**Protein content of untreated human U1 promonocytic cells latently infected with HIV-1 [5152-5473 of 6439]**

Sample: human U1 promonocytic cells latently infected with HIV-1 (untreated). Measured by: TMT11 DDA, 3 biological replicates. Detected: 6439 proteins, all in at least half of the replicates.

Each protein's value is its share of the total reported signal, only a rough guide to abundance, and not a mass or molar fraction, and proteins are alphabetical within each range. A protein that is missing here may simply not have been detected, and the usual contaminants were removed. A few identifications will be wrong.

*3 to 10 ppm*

| Symbol | Protein name |
| --- | --- |
| ABRAXAS1 | BRCA1-A complex subunit Abraxas 1 |
| ACAD8 | Isobutyryl-CoA dehydrogenase, mitochondrial |
| ADAT2 | tRNA-specific adenosine deaminase 2 |
| ADAT3 | Probable inactive tRNA-specific adenosine deaminase-like protein 3 |
| AGFG2 | Arf-GAP domain and FG repeat-containing protein 2 |
| AGXT2 | Alanine--glyoxylate aminotransferase 2, mitochondrial |
| AHNAK2 | Protein AHNAK2 |
| ALAS1 | 5-aminolevulinate synthase, non-specific, mitochondrial |
| ALDH1A2 | Retinal dehydrogenase 2 |
| ALG11 | GDP-Man:Man(3)GlcNAc(2)-PP-Dol alpha-1,2-mannosyltransferase |
| ALG6 | Dolichyl pyrophosphate Man9GlcNAc2 alpha-1,3-glucosyltransferase |
| ALKBH1 | Nucleic acid dioxygenase ALKBH1 |
| AP3B2 | AP-3 complex subunit beta-2 |
| AP4B1 | AP-4 complex subunit beta-1 |
| APTX | Aprataxin |
| ARB2A | Cotranscriptional regulator ARB2A |
| ARFIP2 | Arfaptin-2 |
| ARK2N | Protein ARK2N |
| ARLN | Sarcoplasmic/endoplasmic reticulum calcium ATPase regulator ARLN |
| ARNT | Aryl hydrocarbon receptor nuclear translocator |
| ARRDC1 | Arrestin domain-containing protein 1 |
| ARSA | Arylsulfatase A |
| ASB6 | Ankyrin repeat and SOCS box protein 6 |
| ATPAF1 | ATP synthase mitochondrial F1 complex assembly factor 1 |
| BACH1 | Transcription regulator protein BACH1 |
| BAK1 | Bcl-2 homologous antagonist/killer |
| BET1L | BET1-like protein |
| BST1 | ADP-ribosyl cyclase/cyclic ADP-ribose hydrolase 2 |
| BTN2A1 | Butyrophilin subfamily 2 member A1 |
| C12orf57 | Protein C10 |
| C14orf119 | Uncharacterized protein C14orf119 |
| C2orf49 | Ashwin |
| C2orf69 | Mitochondrial protein C2orf69 |
| CAMK2A | Calcium/calmodulin-dependent protein kinase type II subunit alpha |
| CAMK2D | Calcium/calmodulin-dependent protein kinase type II subunit delta |
| CARD19 | Caspase recruitment domain-containing protein 19 |
| CARD8 | Caspase recruitment domain-containing protein 8 |
| CBX8 | Chromobox protein homolog 8 |
| CCDC127 | Coiled-coil domain-containing protein 127 |
| CCDC144A | Coiled-coil domain-containing protein 144A |
| CCDC168 | Leucine-rich repeat transmembrane protein CCDC168 |
| CCDC92 | Coiled-coil domain-containing protein 92 |
| CCPG1 | Cell cycle progression protein 1 |
| CD58 | Lymphocyte function-associated antigen 3 |
| CDK19 | Cyclin-dependent kinase 19 |
| CDYL | Chromodomain Y-like protein |
| CENATAC | Centrosomal AT-AC splicing factor |
| CENPK | Centromere protein K |
| CENPN | Centromere protein N |
| CENPS | Centromere protein S |
| CEPT1 | Choline/ethanolaminephosphotransferase 1 |
| CFAP36 | Cilia- and flagella-associated protein 36 |
| CHCHD7 | Coiled-coil-helix-coiled-coil-helix domain-containing protein 7 |
| CHD8 | Chromodomain-helicase-DNA-binding protein 8 |
| CHD9 | Chromodomain-helicase-DNA-binding protein 9 |
| CHPF2 | Chondroitin sulfate glucuronyltransferase |
| CHSY3 | Chondroitin sulfate synthase 3 |
| CIZ1 | Cip1-interacting zinc finger protein |
| CKMT1A | Creatine kinase U-type, mitochondrial |
| CLCN3 | H(+)/Cl(-) exchange transporter 3 |
| CRYBG3 | Very large A-kinase anchor protein |
| CTNND1 | Catenin delta-1 |
| CTTNBP2 | Cortactin-binding protein 2 |
| CYLD | Ubiquitin carboxyl-terminal hydrolase CYLD |
| DDHD1 | Phospholipase DDHD1 |
| DDX28 | Probable ATP-dependent RNA helicase DDX28 |
| DDX31 | ATP-dependent DNA helicase DDX31 |
| DGCR6 | Protein DGCR6 |
| DGKE | Diacylglycerol kinase epsilon |
| DHDDS | Dehydrodolichyl diphosphate synthase complex subunit DHDDS |
| DHRS9 | Dehydrogenase/reductase SDR family member 9 |
| DHX34 | Probable ATP-dependent RNA helicase DHX34 |
| DHX57 | Putative ATP-dependent RNA helicase DHX57 |
| DMAC2 | Distal membrane-arm assembly complex protein 2 |
| DOT1L | Histone-lysine N-methyltransferase, H3 lysine-79 specific |
| DROSHA | Ribonuclease 3 |
| DVL2 | Segment polarity protein dishevelled homolog DVL-2 |
| EBP | 3-beta-hydroxysteroid-Delta(8),Delta(7)-isomerase |
| ECE1 | Endothelin-converting enzyme 1 |
| EEF1A2 | Elongation factor 1-alpha 2 |
| EGLN1 | Egl nine homolog 1 |
| ELAVL4 | ELAV-like protein 4 |
| ENO3 | Beta-enolase |
| ENOSF1 | Mitochondrial enolase superfamily member 1 |
| EOGT | EGF domain-specific O-linked N-acetylglucosamine transferase |
| ERAL1 | GTPase Era, mitochondrial |
| ESCO2 | N-acetyltransferase ESCO2 |
| EVI2B | Protein EVI2B |
| EVI5L | EVI5-like protein |
| FBXO38 | F-box only protein 38 |
| FCGR2A | Low affinity immunoglobulin gamma Fc region receptor II-a |
| FCN1 | Ficolin-1 |
| FDX2 | Ferredoxin-2, mitochondrial |
| FLCN | Folliculin |
| FRA10AC1 | Protein FRA10AC1 |
| FUT8 | Alpha-(1,6)-fucosyltransferase |
| GNA15 | Guanine nucleotide-binding protein subunit alpha-15 |
| GNG2 | Guanine nucleotide-binding protein G(I)/G(S)/G(O) subunit gamma-2 |
| GNG7 | Guanine nucleotide-binding protein G(I)/G(S)/G(O) subunit gamma-7 |
| GOLGA8M | Golgin subfamily A member 8M |
| GON4L | GON-4-like protein |
| GPR180 | Integral membrane protein GPR180 |
| GPS2 | G protein pathway suppressor 2 |
| GSTZ1 | Maleylacetoacetate isomerase |
| HDAC10 | Polyamine deacetylase HDAC10 |
| HIKESHI | Protein Hikeshi |
| HK3 | Hexokinase-3 |
| HLA-H | Putative HLA class I histocompatibility antigen, alpha chain H |
| HMCES | Abasic site processing protein HMCES |
| HOXA10 | Homeobox protein Hox-A10 |
| HSCB | Iron-sulfur cluster co-chaperone protein HscB |
| HSP90AB3P | Putative heat shock protein HSP 90-beta-3 |
| HYCC1 | Hyccin |
| IDUA | Alpha-L-iduronidase |
| IFI35 | Interferon-induced 35 kDa protein |
| IFIH1 | Interferon-induced helicase C domain-containing protein 1 |
| IFIT3 | Interferon-induced protein with tetratricopeptide repeats 3 |
| IFT25 | Intraflagellar transport protein 25 homolog |
| IL1RN | Interleukin-1 receptor antagonist protein |
| INPP4B | Inositol polyphosphate 4-phosphatase type II |
| INPP5K | Inositol polyphosphate 5-phosphatase K |
| INSR | Insulin receptor |
| INTS6L | Integrator complex subunit 6-like |
| IREB2 | Iron-responsive element-binding protein 2 |
| ISCA2 | Iron-sulfur cluster assembly 2 homolog, mitochondrial |
| ISG20L2 | Interferon-stimulated 20 kDa exonuclease-like 2 |
| ITPK1 | Inositol-tetrakisphosphate 1-kinase |
| ITPR3 | Inositol 1,4,5-trisphosphate-gated calcium channel ITPR3 |
| KBTBD8 | Kelch repeat and BTB domain-containing protein 8 |
| KCTD5 | BTB/POZ domain-containing protein KCTD5 |
| KDM4B | Lysine-specific demethylase 4B |
| KHK | Ketohexokinase |
| KLHL11 | Kelch-like protein 11 |
| KYAT1 | Kynurenine--oxoglutarate transaminase 1 |
| LGALS12 | Galectin-12 |
| LGALS7 | Galectin-7 |
| LIN9 | Protein lin-9 homolog |
| LIX1L | LIX1-like protein |
| LLGL1 | Lethal(2) giant larvae protein homolog 1 |
| LMF2 | Lipase maturation factor 2 |
| LRMDA | Leucine-rich melanocyte differentiation-associated protein |
| LRRC20 | Leucine-rich repeat-containing protein 20 |
| LST1 | Leukocyte-specific transcript 1 protein |
| LYRM4 | LYR motif-containing protein 4 |
| MAF1 | Repressor of RNA polymerase III transcription MAF1 homolog |
| MAN2C1 | Alpha-mannosidase 2C1 |
| MAP1LC3B | Microtubule-associated protein 1 light chain 3 beta |
| MAP3K20 | Mitogen-activated protein kinase kinase kinase 20 |
| MAPK7 | Mitogen-activated protein kinase 7 |
| MAPK8 | Mitogen-activated protein kinase 8 |
| MAPK9 | Mitogen-activated protein kinase 9 |
| MARK3 | MAP/microtubule affinity-regulating kinase 3 |
| MCM10 | Protein MCM10 homolog |
| MDP1 | Magnesium-dependent phosphatase 1 |
| MED21 | Mediator of RNA polymerase II transcription subunit 21 |
| MFN1 | Mitofusin-1 |
| MICAL1 | [F-actin]-monooxygenase MICAL1 |
| MID1IP1 | Mid1-interacting protein 1 |
| MMRN2 | Multimerin-2 |
| MOB2 | MOB kinase activator 2 |
| MRPL42 | Large ribosomal subunit protein mL42 |
| MT-ND5 | NADH-ubiquinone oxidoreductase chain 5 |
| MTIF3 | Translation initiation factor IF-3, mitochondrial |
| MTMR2 | Phosphatidylinositol-3,5-bisphosphate 3-phosphatase MTMR2 |
| MTO1 | 5-taurinomethyluridine-[tRNA] synthase subunit MTO1, mitochondrial |
| MTURN | Maturin |
| MTUS1 | Microtubule-associated tumor suppressor 1 |
| N4BP2 | NEDD4-binding protein 2 |
| NEGR1 | Neuronal growth regulator 1 |
| NEK4 | Serine/threonine-protein kinase Nek4 |
| NEMP1 | Nuclear envelope integral membrane protein 1 |
| NFX1 | Transcriptional repressor NF-X1 |
| NIPSNAP3A | Protein NipSnap homolog 3A |
| NLRX1 | NLR family member X1 |
| NME6 | Nucleoside diphosphate kinase 6 |
| NOL12 | Nucleolar protein 12 |
| NQO2 | Ribosyldihydronicotinamide dehydrogenase [quinone] |
| NR2C2 | Nuclear receptor subfamily 2 group C member 2 |
| NRM | Nurim |
| NUDT6 | Nucleoside diphosphate-linked moiety X motif 6 |
| NUDT8 | Mitochondrial coenzyme A diphosphatase NUDT8 |
| NUS1 | Dehydrodolichyl diphosphate synthase complex subunit NUS1 |
| NXT1 | NTF2-related export protein 1 |
| OCC1 | Overexpressed in colon carcinoma 1 protein |
| ODF2 | Outer dense fiber protein 2 |
| OGFOD3 | 2-oxoglutarate and iron-dependent oxygenase domain-containing protein 3 |
| OSBPL2 | Oxysterol-binding protein-related protein 2 |
| OXNAD1 | Oxidoreductase NAD-binding domain-containing protein 1 |
| PALLD | Palladin |
| PAN2 | PAN2-PAN3 deadenylation complex catalytic subunit PAN2 |
| PAN3 | PAN2-PAN3 deadenylation complex subunit PAN3 |
| PARS2 | Probable proline--tRNA ligase, mitochondrial |
| PBX2 | Pre-B-cell leukemia transcription factor 2 |
| PCBD1 | Pterin-4-alpha-carbinolamine dehydratase |
| PFKFB4 | 6-phosphofructo-2-kinase/fructose-2,6-bisphosphatase 4 |
| PHF19 | PHD finger protein 19 |
| PHLPP1 | PH domain leucine-rich repeat-containing protein phosphatase 1 |
| PIAS4 | E3 SUMO-protein ligase PIAS4 |
| PIP5K1C | Phosphatidylinositol 4-phosphate 5-kinase type-1 gamma |
| PITPNM1 | Membrane-associated phosphatidylinositol transfer protein 1 |
| PLCL2 | Inactive phospholipase C-like protein 2 |
| POLG2 | DNA polymerase subunit gamma-2 |
| POP4 | Ribonuclease P protein subunit p29 |
| POT1 | Protection of telomeres protein 1 |
| PRKAR1B | cAMP-dependent protein kinase type I-beta regulatory subunit |
| PRNP | Major prion protein |
| PTPMT1 | Phosphatidylglycerophosphatase and protein-tyrosine phosphatase 1 |
| PTPRJ | Receptor-type tyrosine-protein phosphatase eta |
| PTTG1 | Securin |
| PUDP | Pseudouridine-5'-phosphatase |
| PYCR3 | Pyrroline-5-carboxylate reductase 3 |
| RAB22A | Ras-related protein Rab-22A |
| RABAC1 | Prenylated Rab acceptor protein 1 |
| RABIF | Guanine nucleotide exchange factor MSS4 |
| RAI1 | Retinoic acid-induced protein 1 |
| RALGAPB | Ral GTPase-activating protein subunit beta |
| RANGRF | Ran guanine nucleotide release factor |
| RBM47 | RNA-binding protein 47 |
| RCHY1 | RING finger and CHY zinc finger domain-containing protein 1 |
| RECQL5 | ATP-dependent DNA helicase Q5 |
| RETREG3 | Reticulophagy regulator 3 |
| RGL2 | Ral guanine nucleotide dissociation stimulator-like 2 |
| RGS14 | Regulator of G-protein signaling 14 |
| RGS22 | Regulator of G-protein signaling 22 |
| RIN3 | Ras and Rab interactor 3 |
| RIPOR1 | Rho family-interacting cell polarization regulator 1 |
| RMI1 | RecQ-mediated genome instability protein 1 |
| RNF34 | E3 ubiquitin-protein ligase RNF34 |
| ROGDI | Protein rogdi homolog |
| RPAP2 | Putative RNA polymerase II subunit B1 CTD phosphatase RPAP2 |
| RPP25L | Ribonuclease P protein subunit p25-like protein |
| RPS6KA5 | Ribosomal protein S6 kinase alpha-5 |
| RPS6KB2 | Ribosomal protein S6 kinase beta-2 |
| SCAND3 | SCAN domain-containing protein 3 |
| SCD5 | Stearoyl-CoA desaturase 5 |
| SCRN2 | Secernin-2 |
| SDHAF3 | Succinate dehydrogenase assembly factor 3, mitochondrial |
| SECISBP2L | Selenocysteine insertion sequence-binding protein 2-like |
| SEPTIN10 | Septin-10 |
| SFXN2 | Sideroflexin-2 |
| SH3PXD2B | SH3 and PX domain-containing protein 2B |
| SHPK | Sedoheptulokinase |
| SLC35A1 | CMP-sialic acid transporter |
| SLC38A1 | Sodium-coupled neutral amino acid symporter 1 |
| SLC38A2 | Sodium-coupled neutral amino acid symporter 2 |
| SLC43A1 | Large neutral amino acids transporter small subunit 3 |
| SLC44A1 | Choline transporter-like protein 1 |
| SMARCAL1 | SWI/SNF-related matrix-associated actin-dependent regulator of chromatin subfamily A-like protein 1 |
| SNX30 | Sorting nexin-30 |
| SNX4 | Sorting nexin-4 |
| SNX9 | Sorting nexin-9 |
| SOS2 | Son of sevenless homolog 2 |
| STEEP1 | STING ER exit protein |
| STX19 | Syntaxin-19 |
| SUMF1 | Formylglycine-generating enzyme |
| SVBP | Small vasohibin-binding protein |
| SYPL1 | Synaptophysin-like protein 1 |
| TAMM41 | Phosphatidate cytidylyltransferase, mitochondrial |
| TAOK1 | Serine/threonine-protein kinase TAO1 |
| TBP | TATA-box-binding protein |
| TCF25 | Ribosome quality control complex subunit TCF25 |
| TENT2 | Poly(A) RNA polymerase GLD2 |
| TEPSIN | AP-4 complex accessory subunit Tepsin |
| TFPT | TCF3 fusion partner |
| THAP11 | THAP domain-containing protein 11 |
| TIMM10B | Mitochondrial import inner membrane translocase subunit Tim10 B |
| TIPIN | TIMELESS-interacting protein |
| TMED1 | Transmembrane emp24 domain-containing protein 1 |
| TMEM230 | Transmembrane protein 230 |
| TMEM41A | Transmembrane protein 41A |
| TMEM41B | Transmembrane protein 41B |
| TMOD2 | Tropomodulin-2 |
| TMT1A | Thiol S-methyltransferase TMT1A |
| TNFAIP8L3 | Tumor necrosis factor alpha-induced protein 8-like protein 3 |
| TPM1 | Tropomyosin alpha-1 chain |
| TRAF6 | TNF receptor-associated factor 6 |
| TRAM1 | Translocating chain-associated membrane protein 1 |
| TRANK1 | TPR and ankyrin repeat-containing protein 1 |
| TRAPPC6B | Trafficking protein particle complex subunit 6B |
| TRAPPC9 | Trafficking protein particle complex subunit 9 |
| TRIM32 | E3 ubiquitin-protein ligase TRIM32 |
| TRIM5 | Tripartite motif-containing protein 5 |
| TRIP10 | Cdc42-interacting protein 4 |
| TRNAU1AP | tRNA selenocysteine 1-associated protein 1 |
| TRPV2 | Transient receptor potential cation channel subfamily V member 2 |
| TSEN15 | tRNA-splicing endonuclease subunit Sen15 |
| TSEN2 | tRNA-splicing endonuclease subunit Sen2 |
| TSEN34 | tRNA-splicing endonuclease subunit Sen34 |
| TSPYL1 | Testis-specific Y-encoded-like protein 1 |
| TTC7A | Tetratricopeptide repeat protein 7A |
| TUBE1 | Tubulin epsilon chain |
| UBE3B | Ubiquitin-protein ligase E3B |
| UBIAD1 | UbiA prenyltransferase domain-containing protein 1 |
| UBL7 | Ubiquitin-like protein 7 |
| UBOX5 | RING finger protein 37 |
| UBQLN1 | Ubiquilin-1 |
| UBQLN2 | Ubiquilin-2 |
| UEVLD | Ubiquitin-conjugating enzyme E2 variant 3 |
| UNC119 | Protein unc-119 homolog A |
| UNC13B | Protein unc-13 homolog B |
| UNC93B1 | Protein unc-93 homolog B1 |
| UQCRFS1 | Cytochrome b-c1 complex subunit Rieske, mitochondrial |
| VPS37B | Vacuolar protein sorting-associated protein 37B |
| WASHC2A | WASH complex subunit 2A |
| WDR37 | WD repeat-containing protein 37 |
| WDR45 | WD repeat domain phosphoinositide-interacting protein 4 |
| WDR91 | WD repeat-containing protein 91 |
| XPA | DNA repair protein complementing XP-A cells |
| YES1 | Tyrosine-protein kinase Yes |
| YIPF6 | Protein YIPF6 |
| YRDC | Threonylcarbamoyl-AMP synthase |
| ZBED1 | E3 SUMO-protein ligase ZBED1 |
| ZC3H11B | Zinc finger CCCH domain-containing protein 11B |
| ZC3H12D | Probable ribonuclease ZC3H12D |
| ZCCHC17 | Zinc finger CCHC domain-containing protein 17 |
| ZDHHC20 | Palmitoyltransferase ZDHHC20 |
| ZFAND5 | AN1-type zinc finger protein 5 |
| ZNF48 | Zinc finger protein 48 |
| ZNF629 | Zinc finger protein 629 |
| ZNF644 | Zinc finger protein 644 |
| ZNF687 | Zinc finger protein 687 |
| ZNFX1 | NFX1-type zinc finger-containing protein 1 |